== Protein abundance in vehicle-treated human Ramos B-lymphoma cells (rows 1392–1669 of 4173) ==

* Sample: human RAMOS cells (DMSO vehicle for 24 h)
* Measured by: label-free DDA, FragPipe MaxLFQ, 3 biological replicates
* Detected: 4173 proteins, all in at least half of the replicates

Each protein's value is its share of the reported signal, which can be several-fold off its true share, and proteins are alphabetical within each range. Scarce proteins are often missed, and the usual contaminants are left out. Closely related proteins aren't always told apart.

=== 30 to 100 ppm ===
* AAAS Aladin
* AACS Acetoacetyl-CoA synthetase
* ACAA1 3-ketoacyl-CoA thiolase, peroxisomal
* ACP1 Low molecular weight phosphotyrosine protein phosphatase
* ACYP1 Acylphosphatase-1
* ADI1 Acireductone dioxygenase
* ADK Adenosine kinase
* AGL Glycogen debranching enzyme
* AHCYL1 S-adenosylhomocysteine hydrolase-like protein 1
* ALG5 Dolichyl-phosphate beta-glucosyltransferase
* AP1S1 AP-1 complex subunit sigma-1A
* AP2M1 AP-2 complex subunit mu
* AP3M1 AP-3 complex subunit mu-1
* AP3S1 AP-3 complex subunit sigma-1
* APBB1IP Amyloid beta A4 precursor protein-binding family B member 1-interacting protein
* APIP Methylthioribulose-1-phosphate dehydratase
* ARFGAP2 ADP-ribosylation factor GTPase-activating protein 2
* ARFIP1 Arfaptin-1
* ARL3 ADP-ribosylation factor-like protein 3
* ATP6V1C1 V-type proton ATPase subunit C 1
* ATXN10 Ataxin-10
* BCAT2 Branched-chain-amino-acid aminotransferase, mitochondrial
* BCL7A B-cell CLL/lymphoma 7 protein family member A
* BRD4 Bromodomain-containing protein 4
* BROX BRO1 domain-containing protein BROX
* BTF3L4 Transcription factor BTF3 homolog 4
* CARM1 Histone-arginine methyltransferase CARM1
* CBX1 Chromobox protein homolog 1
* CC2D1A Coiled-coil and C2 domain-containing protein 1A
* CCNK Cyclin-K
* CDK5RAP3 CDK5 regulatory subunit-associated protein 3
* CGGBP1 CGG triplet repeat-binding protein 1
* CHD2 Chromodomain-helicase-DNA-binding protein 2
* CHERP Calcium homeostasis endoplasmic reticulum protein
* CHLSN Protein cholesin
* CHMP4B Charged multivesicular body protein 4b
* CIAPIN1 Anamorsin
* CKMT1A Creatine kinase U-type, mitochondrial
* CLNS1A Methylosome subunit pICln
* CLPX ATP-dependent clpX-like chaperone, mitochondrial
* CLTB Clathrin light chain B
* CLUH Clustered mitochondria protein homolog
* CNOT1 CCR4-NOT transcription complex subunit 1
* CNPY2 Protein canopy homolog 2
* COMT Catechol O-methyltransferase
* COPG2 Coatomer subunit gamma-2
* CORO1B Coronin-1B
* COX17 Cytochrome c oxidase copper chaperone
* COX20 Cytochrome c oxidase assembly protein COX20, mitochondrial
* CPSF3 Cleavage and polyadenylation specificity factor subunit 3
* CPT2 Carnitine O-palmitoyltransferase 2, mitochondrial
* CRKL Crk-like protein
* CSTF2 Cleavage stimulation factor subunit 2
* CTH Cystathionine gamma-lyase
* CTSS Cathepsin S
* CUL4A Cullin-4A
* CYRIB CYFIP-related Rac1 interactor B
* DBNL Drebrin-like protein
* DCTN1 Dynactin subunit 1
* DCUN1D1 DCN1-like protein 1
* DDRGK1 DDRGK domain-containing protein 1
* DDX23 Probable ATP-dependent RNA helicase DDX23
* DDX52 Probable ATP-dependent RNA helicase DDX52
* DENND4C DENN domain-containing protein 4C
* DHCR24 Delta(24)-sterol reductase
* DNAJC19 Mitochondrial import inner membrane translocase subunit TIM14
* DNAJC2 DnaJ homolog subfamily C member 2
* DNPEP Aspartyl aminopeptidase
* DRG2 Developmentally-regulated GTP-binding protein 2
* DST Dystonin
* DYNLRB1 Dynein light chain roadblock-type 1
* EBNA1BP2 Probable rRNA-processing protein EBP2
* ECHS1 Enoyl-CoA hydratase, mitochondrial
* ECI1 Enoyl-CoA delta isomerase 1, mitochondrial
* EFHD2 EF-hand domain-containing protein D2
* EIF2B5 Translation initiation factor eIF2B subunit epsilon
* ELAC2 Zinc phosphodiesterase ELAC protein 2
* EMD Emerin
* EPB41L2 Band 4.1-like protein 2
* ERG28 Ergosterol biosynthetic protein 28 homolog
* ERLIN2 Erlin-2
* ESYT1 Extended synaptotagmin-1
* FADS2 Acyl-CoA 6-desaturase
* FAF1 FAS-associated factor 1
* FAF2 FAS-associated factor 2
* FAM120A Constitutive coactivator of PPAR-gamma-like protein 1
* FAM136A Protein FAM136A
* FAM162A Protein FAM162A
* FAM3C Protein FAM3C
* FAM98A Protein FAM98A
* FKBP1A Peptidyl-prolyl cis-trans isomerase FKBP1A
* FLII Protein flightless-1 homolog
* FNBP1 Formin-binding protein 1
* GBE1 1,4-alpha-glucan-branching enzyme
* GCHFR GTP cyclohydrolase 1 feedback regulatory protein
* GGH Gamma-glutamyl hydrolase
* GHITM Growth hormone-inducible transmembrane protein
* GMDS GDP-mannose 4,6 dehydratase
* GNAI2 Guanine nucleotide-binding protein G(i) subunit alpha-2
* GNL2 Nucleolar GTP-binding protein 2
* GNPDA1 Glucosamine-6-phosphate deaminase 1
* GRSF1 G-rich sequence factor 1
* GRWD1 Glutamate-rich WD repeat-containing protein 1
* GSK3B Glycogen synthase kinase-3 beta
* GSTK1 Glutathione S-transferase kappa 1
* GSTZ1 Maleylacetoacetate isomerase
* HACD3 Very-long-chain (3R)-3-hydroxyacyl-CoA dehydratase 3
* HDGFL2 Hepatoma-derived growth factor-related protein 2
* HDLBP Vigilin
* HEATR1 HEAT repeat-containing protein 1
* HINT2 Adenosine 5'-monophosphoramidase HINT2
* HK1 Hexokinase-1
* HMGN5 High mobility group nucleosome-binding domain-containing protein 5
* HUWE1 E3 ubiquitin-protein ligase HUWE1
* IDE Insulin-degrading enzyme
* IDH3G Isocitrate dehydrogenase [NAD] subunit gamma, mitochondrial
* IMPA1 Inositol monophosphatase 1
* IRAG2 Inositol 1,4,5-triphosphate receptor associated 2
* ITGB7 Integrin beta-7
* ITPA Inosine triphosphate pyrophosphatase
* KLHDC4 Kelch domain-containing protein 4
* KPNA6 Importin subunit alpha-7
* LEMD2 LEM domain-containing protein 2
* LIMD2 LIM domain-containing protein 2
* LRBA Lipopolysaccharide-responsive and beige-like anchor protein
* LRRFIP1 Leucine-rich repeat flightless-interacting protein 1
* LSM5 U6 snRNA-associated Sm-like protein LSm5
* LYPLA2 Acyl-protein thioesterase 2
* MACF1 Microtubule-actin cross-linking factor 1, isoforms 1/2/3/4/5
* MANF Mesencephalic astrocyte-derived neurotrophic factor
* MAP2K2 Dual specificity mitogen-activated protein kinase kinase 2
* MAP2K3 Dual specificity mitogen-activated protein kinase kinase 3
* MARK2 Serine/threonine-protein kinase MARK2
* MCCC1 Methylcrotonoyl-CoA carboxylase subunit alpha, mitochondrial
* MRPL14 Large ribosomal subunit protein uL14m
* MRPL15 Large ribosomal subunit protein uL15m
* MRPL2 Large ribosomal subunit protein uL2m
* MRPL21 Large ribosomal subunit protein bL21m
* MRPL58 Large ribosomal subunit protein mL62
* MRPS23 Small ribosomal subunit protein mS23
* MRPS28 Small ribosomal subunit protein bS1m
* MRPS9 Small ribosomal subunit protein uS9m
* MSH6 DNA mismatch repair protein Msh6
* MYG1 MYG1 exonuclease
* NCAPH Condensin complex subunit 2
* NCKAP1L Nck-associated protein 1-like
* NCLN BOS complex subunit NCLN
* NDUFB1 NADH dehydrogenase [ubiquinone] 1 beta subcomplex subunit 1
* NDUFS6 NADH dehydrogenase [ubiquinone] iron-sulfur protein 6, mitochondrial
* NDUFV1 NADH dehydrogenase [ubiquinone] flavoprotein 1, mitochondrial
* NOC4L Nucleolar complex protein 4 homolog
* NOL7 U3 small nucleolar RNA-associated protein NOL7
* NOMO3 BOS complex subunit NOMO3
* NOP10 H/ACA ribonucleoprotein complex subunit 3
* NRDC Nardilysin
* NUMA1 Nuclear mitotic apparatus protein 1
* NUP107 Nuclear pore complex protein Nup107
* NUP205 Nuclear pore complex protein Nup205
* NUP50 Nuclear pore complex protein Nup50
* NUP58 Nucleoporin p58/p45
* OGFR Opioid growth factor receptor
* OSGEP tRNA N6-adenosine threonylcarbamoyltransferase
* OXCT1 Succinyl-CoA:3-ketoacid coenzyme A transferase 1, mitochondrial
* OXSR1 Serine/threonine-protein kinase OSR1
* PDXDC1 Pyridoxal-dependent decarboxylase domain-containing protein 1
* PEF1 Peflin
* PFDN5 Prefoldin subunit 5
* PFDN6 Prefoldin subunit 6
* PIK3AP1 Phosphoinositide 3-kinase adapter protein 1
* PITHD1 PITH domain-containing protein 1
* PLRG1 Pleiotropic regulator 1
* PMPCA Mitochondrial-processing peptidase subunit alpha
* PNPO Pyridoxine-5'-phosphate oxidase
* POLDIP2 Polymerase delta-interacting protein 2
* POLE3 DNA polymerase epsilon subunit 3
* POLR1C DNA-directed RNA polymerases I and III subunit RPAC1
* POLR1E DNA-directed RNA polymerase I subunit RPA49
* PPIG Peptidyl-prolyl cis-trans isomerase G
* PPP1R10 Serine/threonine-protein phosphatase 1 regulatory subunit 10
* PPP1R14B Protein phosphatase 1 regulatory subunit 14B
* PPP1R7 Protein phosphatase 1 regulatory subunit 7
* PRKAA1 5'-AMP-activated protein kinase catalytic subunit alpha-1
* PRKACA cAMP-dependent protein kinase catalytic subunit alpha
* PRMT3 Protein arginine N-methyltransferase 3
* PRP4K Serine/threonine-protein kinase PRP4 homolog
* PRPF4 U4/U6 small nuclear ribonucleoprotein Prp4
* PRPSAP1 Phosphoribosyl pyrophosphate synthase-associated protein 1
* PSMD10 26S proteasome non-ATPase regulatory subunit 10
* PSMG1 Proteasome assembly chaperone 1
* PSPC1 Paraspeckle component 1
* PTBP3 Polypyrimidine tract-binding protein 3
* PTK2B Protein-tyrosine kinase 2-beta
* PTMA Prothymosin alpha
* PTPA Serine/threonine-protein phosphatase 2A activator
* PTPN1 Tyrosine-protein phosphatase non-receptor type 1
* PTPN11 Tyrosine-protein phosphatase non-receptor type 11
* PTPRCAP Protein tyrosine phosphatase receptor type C-associated protein
* PTRHD1 Putative peptidyl-tRNA hydrolase PTRHD1
* PWP1 Periodic tryptophan protein 1 homolog
* PYCARD Apoptosis-associated speck-like protein containing a CARD
* RAB18 Ras-related protein Rab-18
* RAB2A Ras-related protein Rab-2A
* RAB35 Ras-related protein Rab-35
* RALA Ras-related protein Ral-A
* RAP1GDS1 Rap1 GTPase-GDP dissociation stimulator 1
* RB1 Retinoblastoma-associated protein
* RBM19 Probable RNA-binding protein 19
* RBM22 Pre-mRNA-splicing factor RBM22
* RDH11 Retinol dehydrogenase 11
* REXO2 Oligoribonuclease, mitochondrial
* RFC3 Replication factor C subunit 3
* RFC5 Replication factor C subunit 5
* RPS6KA3 Ribosomal protein S6 kinase alpha-3
* RRP1B Ribosomal RNA processing protein 1 homolog B
* RRS1 Ribosome biogenesis regulatory protein homolog
* SCFD1 Sec1 family domain-containing protein 1
* SEC23A Protein transport protein Sec23A
* SEC24D Protein transport protein Sec24D
* SF3B5 Splicing factor 3B subunit 5
* SH3GLB1 Endophilin-B1
* SLC25A12 Electrogenic aspartate/glutamate antiporter SLC25A12, mitochondrial
* SLC25A20 Mitochondrial carnitine/acylcarnitine carrier protein
* SMNDC1 Survival of motor neuron-related-splicing factor 30
* SNRNP27 U4/U6.U5 small nuclear ribonucleoprotein 27 kDa protein
* SNRNP40 U5 small nuclear ribonucleoprotein 40 kDa protein
* SOAT1 Sterol O-acyltransferase 1
* SPN Leukosialin
* SRSF9 Serine/arginine-rich splicing factor 9
* SS18 Protein SSXT
* ST14 Suppressor of tumorigenicity 14 protein
* STAG1 Cohesin subunit SA-1
* STAMBP STAM-binding protein
* STK10 Serine/threonine-protein kinase 10
* STK24 Serine/threonine-protein kinase 24
* STK26 Serine/threonine-protein kinase 26
* STOML2 Stomatin-like protein 2, mitochondrial
* SUCLG2 Succinate--CoA ligase [GDP-forming] subunit beta, mitochondrial
* TBC1D4 TBC1 domain family member 4
* TBL2 Transducin beta-like protein 2
* TERF2 Telomeric repeat-binding factor 2
* TERF2IP Telomeric repeat-binding factor 2-interacting protein 1
* TFCP2 Alpha-globin transcription factor CP2
* TIMM13 Mitochondrial import inner membrane translocase subunit Tim13
* TIMM50 Mitochondrial import inner membrane translocase subunit TIM50
* TKFC Triokinase/FMN cyclase
* TMED2 Transmembrane emp24 domain-containing protein 2
* TMX2 Thioredoxin-related transmembrane protein 2
* TNPO3 Transportin-3
* TOMM40 Mitochondrial import receptor subunit TOM40 homolog
* TOP2B DNA topoisomerase 2-beta
* TP53RK EKC/KEOPS complex subunit TP53RK
* TRAM1 Translocating chain-associated membrane protein 1
* TRMT10C tRNA methyltransferase 10 homolog C
* TSNAX Translin-associated protein X
* TTC1 Tetratricopeptide repeat protein 1
* TUBG1 Tubulin gamma-1 chain
* TYMS Thymidylate synthase
* UBA6 Ubiquitin-like modifier-activating enzyme 6
* UBE2O (E3-independent) E2 ubiquitin-conjugating enzyme
* UBXN1 UBX domain-containing protein 1
* UBXN4 UBX domain-containing protein 4
* UCHL5 Ubiquitin carboxyl-terminal hydrolase isozyme L5
* UFD1 Ubiquitin recognition factor in ER-associated degradation protein 1
* UGGT1 UDP-glucose:glycoprotein glucosyltransferase 1
* UMPS Uridine 5'-monophosphate synthase
* USP10 Ubiquitin carboxyl-terminal hydrolase 10
* UTP14A U3 small nucleolar RNA-associated protein 14 homolog A
* VPS26A Vacuolar protein sorting-associated protein 26A
* VPS4A Vacuolar protein sorting-associated protein 4A
* VRK1 Serine/threonine-protein kinase VRK1
* WAS Actin nucleation-promoting factor WAS
* WBP11 WW domain-binding protein 11
* WDR18 WD repeat-containing protein 18
* WDR46 WD repeat-containing protein 46
* WDR82 WD repeat-containing protein 82
* YARS2 Tyrosine--tRNA ligase, mitochondrial
* ZFAND6 AN1-type zinc finger protein 6
* ZFR Zinc finger RNA-binding protein